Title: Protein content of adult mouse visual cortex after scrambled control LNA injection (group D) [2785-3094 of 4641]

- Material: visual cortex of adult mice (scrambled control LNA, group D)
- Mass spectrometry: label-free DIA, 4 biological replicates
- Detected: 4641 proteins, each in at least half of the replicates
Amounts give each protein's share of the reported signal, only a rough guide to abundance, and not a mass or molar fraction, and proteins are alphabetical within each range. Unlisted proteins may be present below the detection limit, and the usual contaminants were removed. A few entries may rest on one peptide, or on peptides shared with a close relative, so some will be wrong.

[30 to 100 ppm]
- Aamdc, Mth938 domain-containing protein [Q8R0P4]
- Aarsd1, Alanyl-tRNA editing protein Aarsd1 [Q3THG9]
- Acp6, Lysophosphatidic acid phosphatase type 6 [Q8BP40]
- Agrn, Agrin [A2ASQ1]
- Armc6, Armadillo repeat-containing protein 6 [Q8BNU0]
- B2m, Beta-2-microglobulin [P01887]
- C1qb, Complement C1q subcomponent subunit B [P14106]
- Cacna2d2, Voltage-dependent calcium channel subunit alpha-2/delta-2 [Q6PHS9]
- Chgb, Secretogranin-1 [P16014]
- Crtc1, CREB-regulated transcription coactivator 1 [Q68ED7]
- Emc3, ER membrane protein complex subunit 3 [Q99KI3]
- Fbxo3, F-box only protein 3 [Q9DC63]
- Ilk, Scaffold protein ILK [O55222]
- Itih2, Inter-alpha-trypsin inhibitor heavy chain H2 [Q61703]
- Kyat3, Kynurenine--oxoglutarate transaminase 3 [Q71RI9]
- Lcp1, Plastin-2 [Q61233]
- Lims1, LIM and senescent cell antigen-like-containing domain protein 1 [Q99JW4]
- Lmbrd2, G-protein coupled receptor-associated protein LMBRD2 [Q8C561]
- Lysmd2, LysM and putative peptidoglycan-binding domain-containing protein 2 [Q9D7V2]
- Mindy2, Ubiquitin carboxyl-terminal hydrolase MINDY-2 [Q6PDI6]
- Morn4, MORN repeat-containing protein 4 [Q6PGF2]
- Nat14, Probable N-acetyltransferase 14 [Q8BVG8]
- Nudcd2, NudC domain-containing protein 2 [Q9CQ48]
- Pcyox1l, Prenylcysteine oxidase 1-like [Q8C7K6]
- Pnkd, Probable thioesterase PNKD [Q69ZP3]
- Pnpo, Pyridoxine-5'-phosphate oxidase [Q91XF0]
- Rab3gap1, Rab3 GTPase-activating protein catalytic subunit [Q80UJ7]
- Ralyl, RNA-binding Raly-like protein [Q8BTF8]
- Slc30a9, Proton-coupled zinc antiporter SLC30A9, mitochondrial [Q5IRJ6]
- Trp53i11, Tumor protein p53-inducible protein 11 [Q4QQM4]
- Ubr4, E3 ubiquitin-protein ligase UBR4 [A2AN08]
- Vwa5a, von Willebrand factor A domain-containing protein 5A [Q99KC8]
- Znf428, Zinc finger protein 428 [Q8C1M2]

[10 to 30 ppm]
- Acaca, Acetyl-CoA carboxylase 1 [Q5SWU9]
- Acap2, Arf-GAP with coiled-coil, ANK repeat and PH domain-containing protein 2 [Q6ZQK5]
- Adcy1, Adenylate cyclase type 1 [O88444]
- Adgrb3, Adhesion G protein-coupled receptor B3 [Q80ZF8]
- Adrm1, Proteasomal ubiquitin receptor ADRM1 [Q9JKV1]
- Agfg2, Arf-GAP domain and FG repeat-containing protein 2 [Q80WC7]
- Aimp2, Aminoacyl tRNA synthase complex-interacting multifunctional protein 2 [Q8R010]
- Akr1e2, 1,5-anhydro-D-fructose reductase [Q9DCT1]
- Akt1s1, Proline-rich AKT1 substrate 1 [Q9D1F4]
- Amer2, APC membrane recruitment protein 2 [Q8CCJ4]
- Ank1, Ankyrin-1 [Q02357]
- Ankfy1, Rabankyrin-5 [Q810B6]
- Ap3s1, AP-3 complex subunit sigma-1 [Q9DCR2]
- Apeh, Acylamino-acid-releasing enzyme [Q8R146]
- Araf, Serine/threonine-protein kinase A-Raf [P04627]
- Arfgef2, Brefeldin A-inhibited guanine nucleotide-exchange protein 2 [A2A5R2]
- Ark2n, Protein ARK2N [Q8BH50]
- Armc8, Armadillo repeat-containing protein 8 [Q9DBR3]
- Armcx3, Armadillo repeat-containing X-linked protein 3 [Q8BHS6]
- Arpc1b, Actin-related protein 2/3 complex subunit 1B [Q9WV32]
- Asphd1, Aspartate beta-hydroxylase domain-containing protein 1 [Q2TA57]
- Asphd2, Aspartate beta-hydroxylase domain-containing protein 2 [Q80VP9]
- Atat1, Alpha-tubulin N-acetyltransferase 1 [Q8K341]
- Atg4b, Cysteine protease ATG4B [Q8BGE6]
- Atp8a2, Phospholipid-transporting ATPase IB [P98200]
- Babam2, BRISC and BRCA1-A complex member 2 [Q8K3W0]
- Bcam, Basal cell adhesion molecule [Q9R069]
- Bcat2, Branched-chain-amino-acid aminotransferase, mitochondrial [O35855]
- Bckdhb, 2-oxoisovalerate dehydrogenase subunit beta, mitochondrial [Q6P3A8]
- Bclaf1, Bcl-2-associated transcription factor 1 [Q8K019]
- Bcr, Breakpoint cluster region protein [Q6PAJ1]
- Begain, Brain-enriched guanylate kinase-associated protein [Q68EF6]
- C2cd5, C2 domain-containing protein 5 [Q7TPS5]
- Cacna1b, Voltage-dependent N-type calcium channel subunit alpha-1B [O55017]
- Cacnb3, Voltage-dependent L-type calcium channel subunit beta-3 [P54285]
- Cat, Catalase [P24270]
- Cbr4, 3-oxoacyl-[acyl-carrier-protein] reductase [Q91VT4]
- Ccdc47, PAT complex subunit CCDC47 [Q9D024]
- Cd99, CD99 antigen [Q8VCN6]
- Cdc42ep4, Cdc42 effector protein 4 [Q9JM96]
- Cdc42se2, CDC42 small effector protein 2 [Q8BGH7]
- Celf4, CUGBP Elav-like family member 4 [Q7TSY6]
- Cfap36, Cilia- and flagella-associated protein 36 [Q8C6E0]
- Chm, Rab proteins geranylgeranyltransferase component A 1 [Q9QXG2]
- Chn1, N-chimaerin [Q91V57]
- Ciapin1, Anamorsin [Q8WTY4]
- Clcn3, H(+)/Cl(-) exchange transporter 3 [P51791]
- Cmtm5, CKLF-like MARVEL transmembrane domain-containing protein 5 [Q9D6G9]
- Cnnm1, Metal transporter CNNM1 [Q0GA42]
- Cnot3, CCR4-NOT transcription complex subunit 3 [Q8K0V4]
- Cnot7, CCR4-NOT transcription complex subunit 7 [Q60809]
- Commd10, COMM domain-containing protein 10 [Q8JZY2]
- Commd2, COMM domain-containing protein 2 [Q8BXC6]
- Commd3, COMM domain-containing protein 3 [Q63829]
- Copg2, Coatomer subunit gamma-2 [Q9QXK3]
- Cplx3, Complexin-3 [Q8R1B5]
- Cpne2, Copine-2 [P59108]
- Cpox, Oxygen-dependent coproporphyrinogen-III oxidase, mitochondrial [P36552]
- Crat, Carnitine O-acetyltransferase [P47934]
- Creg1, Protein CREG1 [O88668]
- Crtac1, Cartilage acidic protein 1 [Q8R555]
- Ctsl, Procathepsin L [P06797]
- Cul4b, Cullin-4B [A2A432]
- Cutc, Copper homeostasis protein cutC homolog [Q9D8X1]
- Cygb, Cytoglobin [Q9CX80]
- Cyld, Ubiquitin carboxyl-terminal hydrolase CYLD [Q80TQ2]
- Dcaf7, DDB1- and CUL4-associated factor 7 [P61963]
- Dcakd, Dephospho-CoA kinase domain-containing protein [Q8BHC4]
- Dmac2l, ATP synthase subunit s, mitochondrial [Q9CRA7]
- Dmxl1, DmX-like protein 1 [Q6PNC0]
- Dr1, Protein Dr1 [Q91WV0]
- Drap1, Dr1-associated corepressor [Q9D6N5]
- Drg1, Developmentally-regulated GTP-binding protein 1 [P32233]
- Dtx3, Probable E3 ubiquitin-protein ligase DTX3 [Q80V91]
- Ecpas, Proteasome adapter and scaffold protein ECM29 [Q6PDI5]
- Edc4, Enhancer of mRNA-decapping protein 4 [Q3UJB9]
- Efnb2, Ephrin-B2 [P52800]
- Eif2b4, Translation initiation factor eIF2B subunit delta [Q61749]
- Eml1, Echinoderm microtubule-associated protein-like 1 [Q05BC3]
- Eml4, Echinoderm microtubule-associated protein-like 4 [Q3UMY5]
- Eny2, Transcription and mRNA export factor ENY2 [Q9JIX0]
- Esyt1, Extended synaptotagmin-1 [Q3U7R1]
- Esyt2, Extended synaptotagmin-2 [Q3TZZ7]
- Exoc6b, Exocyst complex component 6B [A6H5Z3]
- Fam205a, Protein FAM205A [A2APU8]
- Fam81a, Protein FAM81A [Q3UXZ6]
- Fbll1, RNA 2'-O-methyltransferase FBLL1 [Q80WS3]
- Fmr1, Fragile X messenger ribonucleoprotein 1 [P35922]
- Fnta, Protein farnesyltransferase/geranylgeranyltransferase type-1 subunit alpha [Q61239]
- Fsip2, Fibrous sheath-interacting protein 2 [A2ARZ3]
- Fxn, Frataxin, mitochondrial [O35943]
- Fyttd1, UAP56-interacting factor [Q91Z49]
- Gamt, Guanidinoacetate N-methyltransferase [O35969]
- Gba2, Non-lysosomal glucosylceramidase [Q69ZF3]
- Gcdh, Glutaryl-CoA dehydrogenase, mitochondrial [Q60759]
- Get4, Golgi to ER traffic protein 4 homolog [Q9D1H7]
- Gid8, Glucose-induced degradation protein 8 homolog [Q9D7M1]
- Glb1, Beta-galactosidase [P23780]
- Gldc, Glycine dehydrogenase (decarboxylating), mitochondrial [Q91W43]
- Gpcpd1, Glycerophosphocholine phosphodiesterase GPCPD1 [Q8C0L9]
- Gucy1a1, Guanylate cyclase soluble subunit alpha-1 [Q9ERL9]
- Hccs, Holocytochrome c-type synthase [P53702]
- Hcn1, Potassium/sodium hyperpolarization-activated cyclic nucleotide-gated channel 1 [O88704]
- Hdac11, Histone deacetylase 11 [Q91WA3]
- Hecw2, E3 ubiquitin-protein ligase HECW2 [Q6I6G8]
- Hexa, Beta-hexosaminidase subunit alpha [P29416]
- Hnmt, Histamine N-methyltransferase [Q91VF2]
- Hspbp1, Hsp70-binding protein 1 [Q99P31]
- Htt, Huntingtin [P42859]
- Iah1, Isoamyl acetate-hydrolyzing esterase 1 homolog [Q9DB29]
- Ighg2b, Immunoglobulin heavy constant gamma 2B [P01867]
- Ints3, Integrator complex subunit 3 [Q7TPD0]
- Iqsec3, IQ motif and SEC7 domain-containing protein 3 [Q3TES0]
- Kcnd2, A-type voltage-gated potassium channel KCND2 [Q9Z0V2]
- Kcnip4, Kv channel-interacting protein 4 [Q6PHZ8]
- Kcnj6, G protein-activated inward rectifier potassium channel 2 [P48542]
- Kifap3, Kinesin-associated protein 3 [P70188]
- Kifbp, KIF-binding protein [Q6ZPU9]
- Lamp5, Lysosome-associated membrane glycoprotein 5 [Q9D387]
- Lamtor5, Ragulator complex protein LAMTOR5 [Q9D1L9]
- Lgi2, Leucine-rich repeat LGI family member 2 [Q8K4Z0]
- Lin7b, Protein lin-7 homolog B [O88951]
- Lnpep, Leucyl-cystinyl aminopeptidase [Q8C129]
- Lrrc40, Leucine-rich repeat-containing protein 40 [Q9CRC8]
- Lrrc8a, Volume-regulated anion channel subunit LRRC8A [Q80WG5]
- Lrtm2, Leucine-rich repeat and transmembrane domain-containing protein 2 [Q8BGX3]
- Lsm14a, Protein LSM14 homolog A [Q8K2F8]
- Lyrm4, LYR motif-containing protein 4 [Q8K215]
- Macrod1, ADP-ribose glycohydrolase MACROD1 [Q922B1]
- Map7, Ensconsin [O88735]
- Mapk8, Mitogen-activated protein kinase 8 [Q91Y86]
- Marchf5, E3 ubiquitin-protein ligase MARCHF5 [Q3KNM2]
- Mcee, Methylmalonyl-CoA epimerase, mitochondrial [Q9D1I5]
- Mcrip1, Mapk-regulated corepressor-interacting protein 1 [Q3UGS4]
- Mfsd6, Major facilitator superfamily domain-containing protein 6 [Q8CBH5]
- Mocs2, Molybdopterin synthase sulfur carrier subunit [Q9Z224]
- Mon2, Protein MON2 homolog [Q80TL7]
- Mrpl15, Large ribosomal subunit protein uL15m [Q9CPR5]
- Mrps15, Small ribosomal subunit protein uS15m [Q9DC71]
- Mrps2, Small ribosomal subunit protein uS2m [Q924T2]
- Mrps27, Small ribosomal subunit protein mS27 [Q8BK72]
- Mrps5, Small ribosomal subunit protein uS5m [Q99N87]
- Mrtfb, Myocardin-related transcription factor B [P59759]
- Mtmr7, Phosphatidylinositol-3-phosphate phosphatase MTMR7 [Q9Z2C9]
- Myo1b, Unconventional myosin-Ib [P46735]
- Naga, Alpha-N-acetylgalactosaminidase [Q9QWR8]
- Nanp, N-acylneuraminate-9-phosphatase [Q9CPT3]
- Nat8l, N-acetylaspartate synthetase [Q3UGX3]
- Ncstn, Nicastrin [P57716]
- Ndufaf4, NADH dehydrogenase [ubiquinone] 1 alpha subcomplex assembly factor 4 [Q9D1H6]
- Nid1, Nidogen-1 [P10493]
- Nmral1, NmrA-like family domain-containing protein 1 [Q8K2T1]
- Nrbp2, Nuclear receptor-binding protein 2 [Q91V36]
- Ntng2, Netrin-G2 [Q8R4F1]
- Nudt10/Nudt11, Diphosphoinositol polyphosphate phosphohydrolase 3-alpha [P0C027]
- Nudt5, ADP-sugar pyrophosphatase [Q9JKX6]
- Nup93, Nuclear pore complex protein Nup93 [Q8BJ71]
- Opalin, Opalin [Q7M750]
- Pam16, Mitochondrial import inner membrane translocase subunit TIM16 [Q9CQV1]
- Pcsk2, Neuroendocrine convertase 2 [P21661]
- Pex19, Peroxisomal biogenesis factor 19 [Q8VCI5]
- Pik3c3, Phosphatidylinositol 3-kinase catalytic subunit type 3 [Q6PF93]
- Pja1/Pja2, E3 ubiquitin-protein ligase Praja-1 [O55176]
- Plbd2, Putative phospholipase B-like 2 [Q3TCN2]
- Plgrkt, Plasminogen receptor (KT) [Q9D3P8]
- Plppr3, Phospholipid phosphatase-related protein type 3 [Q7TPB0]
- Plxna2, Plexin-A2 [P70207]
- Poglut1, Protein O-glucosyltransferase 1 [Q8BYB9]
- Ppih, Peptidyl-prolyl cis-trans isomerase H [Q9D868]
- Ppp1r16a, Protein phosphatase 1 regulatory subunit 16A [Q923M0]
- Ppp1r21, Protein phosphatase 1 regulatory subunit 21 [Q3TDD9]
- Ppp4c, Serine/threonine-protein phosphatase 4 catalytic subunit [P97470]
- Ppp6r3, Serine/threonine-protein phosphatase 6 regulatory subunit 3 [Q922D4]
- Prdx4, Peroxiredoxin-4 [O08807]
- Prelid3a, PRELI domain containing protein 3A [Q8VE85]
- Prex1, Phosphatidylinositol 3,4,5-trisphosphate-dependent Rac exchanger 1 protein [Q69ZK0]
- Prkaa2, 5'-AMP-activated protein kinase catalytic subunit alpha-2 [Q8BRK8]
- Prkag2, 5'-AMP-activated protein kinase subunit gamma-2 [Q91WG5]
- Ptbp1, Polypyrimidine tract-binding protein 1 [P17225]
- Ptpn9, Tyrosine-protein phosphatase non-receptor type 9 [O35239]
- Ptprn2, Receptor-type tyrosine-protein phosphatase N2 [P80560]
- Ptrh2, Peptidyl-tRNA hydrolase 2, mitochondrial [Q8R2Y8]
- Pycr3, Pyrroline-5-carboxylate reductase 3 [Q9DCC4]
- Rab24, Ras-related protein Rab-24 [P35290]
- Rab31, Ras-related protein Rab-31 [Q921E2]
- Rabgef1, Rab5 GDP/GTP exchange factor [Q9JM13]
- Ralgapb, Ral GTPase-activating protein subunit beta [Q8BQZ4]
- Ranbp2, E3 SUMO-protein ligase RanBP2 [Q9ERU9]
- Ranbp9, Ran-binding protein 9 [P69566]
- Rasa3, Ras GTPase-activating protein 3 [Q60790]
- Rasgrf1, Ras-specific guanine nucleotide-releasing factor 1 [P27671]
- Rell2, RELT-like protein 2 [Q8BRJ3]
- Rer1, Protein RER1 [Q9CQU3]
- Rgs12, Regulator of G-protein signaling 12 [Q8CGE9]
- Rgs14, Regulator of G-protein signaling 14 [P97492]
- Rimoc1, RAB7A-interacting MON1-CCZ1 complex subunit 1 [Q8BR90]
- Rin1, Ras and Rab interactor 1 [Q921Q7]
- Rnps1, RNA-binding protein with serine-rich domain 1 [Q99M28]
- Romo1, Reactive oxygen species modulator 1 [P60603]
- Rpl37a, Large ribosomal subunit protein eL43 [P61514]
- Rprd1a, Regulation of nuclear pre-mRNA domain-containing protein 1A [Q8VDS4]
- RtcA, RNA 3'-terminal phosphate cyclase [Q9D7H3]
- Rwdd1, RWD domain-containing protein 1 [Q9CQK7]
- Scaf8, SR-related and CTD-associated factor 8 [Q6DID3]
- Scfd1, Sec1 family domain-containing protein 1 [Q8BRF7]
- Sco1, Protein SCO1 homolog, mitochondrial [Q5SUC9]
- Scyl2, SCY1-like protein 2 [Q8CFE4]
- Sec23ip, SEC23-interacting protein [Q6NZC7]
- Sec61a2, Protein transport protein Sec61 subunit alpha isoform 2 [Q9JLR1]
- Serinc1, Serine incorporator 1 [Q9QZI8]
- Serpina1d, Alpha-1-antitrypsin 1-4 [Q00897]
- Serpina1e, Alpha-1-antitrypsin 1-5 [Q00898]
- Setd3, Actin-histidine N-methyltransferase [Q91WC0]
- Sf3a1, Splicing factor 3A subunit 1 [Q8K4Z5]
- Sh3kbp1, SH3 domain-containing kinase-binding protein 1 [Q8R550]
- Shfl, Shiftless antiviral inhibitor of ribosomal frameshifting protein homolog [Q8CAK3]
- Slc20a1, Sodium-dependent phosphate transporter 1 [Q61609]
- Slc2a13, Proton myo-inositol cotransporter [Q3UHK1]
- Slc30a1, Proton-coupled zinc antiporter SLC30A1 [Q60738]
- Slc39a7, Zinc transporter SLC39A7 [Q31125]
- Slirp, SRA stem-loop-interacting RNA-binding protein, mitochondrial [Q9D8T7]
- Slk, STE20-like serine/threonine-protein kinase [O54988]
- Smpd3, Sphingomyelin phosphodiesterase 3 [Q9JJY3]
- Snap29, Synaptosomal-associated protein 29 [Q9ERB0]
- Snf8, Vacuolar-sorting protein SNF8 [Q9CZ28]
- Snrpc, U1 small nuclear ribonucleoprotein C [Q62241]
- Spred1, Sprouty-related, EVH1 domain-containing protein 1 [Q924S8]
- Spryd7, SPRY domain-containing protein 7 [Q3TFQ1]
- Srp14, Signal recognition particle 14 kDa protein [P16254]
- Srp68, Signal recognition particle subunit SRP68 [Q8BMA6]
- Ssr4, Translocon-associated protein subunit delta [Q62186]
- Sst, Somatostatin [P60041]
- Strip1, Striatin-interacting protein 1 [Q8C079]
- Stt3b, Dolichyl-diphosphooligosaccharide--protein glycosyltransferase subunit STT3B [Q3TDQ1]
- Stx16, Syntaxin-16 [Q8BVI5]
- Stx8, Syntaxin-8 [O88983]
- Stxbp3, Syntaxin-binding protein 3 [Q60770]
- Svop, Synaptic vesicle 2-related protein [Q8BFT9]
- Sypl1, Synaptophysin-like protein 1 [O09117]
- Syt3, Synaptotagmin-3 [O35681]
- Taco1, Translational activator of cytochrome c oxidase 1 [Q8K0Z7]
- Tamm41, Phosphatidate cytidylyltransferase, mitochondrial [Q3TUH1]
- Tbc1d10a, TBC1 domain family member 10A [P58802]
- Tbc1d5, TBC1 domain family member 5 [Q80XQ2]
- Tbcc, Tubulin-specific chaperone C [Q8VCN9]
- Thnsl2, Threonine synthase-like 2 [Q80W22]
- Tiam2, Rho guanine nucleotide exchange factor TIAM2 [Q6ZPF3]
- Timm17b, Mitochondrial import inner membrane translocase subunit Tim17-B [Q9Z0V7]
- Tmed4, Transmembrane emp24 domain-containing protein 4 [Q8R1V4]
- Tnpo3, Transportin-3 [Q6P2B1]
- Top2b, DNA topoisomerase 2-beta [Q64511]
- Trappc11, Trafficking protein particle complex subunit 11 [B2RXC1]
- Trappc2, Trafficking protein particle complex subunit 2 [Q9CQP2]
- Trim46, Tripartite motif-containing protein 46 [Q7TNM2]
- Trmt112, Multifunctional methyltransferase subunit TRM112-like protein [Q9DCG9]
- Tsnax, Translin-associated protein X [Q9QZE7]
- Ttc1, Tetratricopeptide repeat protein 1 [Q91Z38]
- Ttc23, Tetratricopeptide repeat protein 23 [Q8CHY7]
- Tusc3, Dolichyl-diphosphooligosaccharide--protein glycosyltransferase subunit TUSC3 [Q8BTV1]
- Uap1, UDP-N-acetylhexosamine pyrophosphorylase [Q91YN5]
- Ube2b, Ubiquitin-conjugating enzyme E2 B [P63147]
- Ube2z, Ubiquitin-conjugating enzyme E2 Z [Q3UE37]
- Ubl3, Ubiquitin-like protein 3 [Q9Z2M6]
- Ugt8, 2-hydroxyacylsphingosine 1-beta-galactosyltransferase [Q64676]
- Urod, Uroporphyrinogen decarboxylase [P70697]
- Vac14, Protein VAC14 homolog [Q80WQ2]
- Vcam1, Vascular cell adhesion protein 1 [P29533]
- Vkorc1l1, Vitamin K epoxide reductase complex subunit 1-like protein 1 [Q6TEK5]
- Vps4a, Vacuolar protein sorting-associated protein 4A [Q8VEJ9]
- Vwa8, von Willebrand factor A domain-containing protein 8 [Q8CC88]
- Wdr26, WD repeat-containing protein 26 [Q8C6G8]
- Wdr45b, WD repeat domain phosphoinositide-interacting protein 3 [Q9CR39]
- Wdr82, WD repeat-containing protein 82 [Q8BFQ4]
- Wipf2, WAS/WASL-interacting protein family member 2 [Q6PEV3]
- Zer1, Protein zer-1 homolog [Q80ZJ6]
- Zng1, Zinc-regulated GTPase metalloprotein activator 1 [Q8VEH6]
- Znrd2, Protein ZNRD2 [P56873]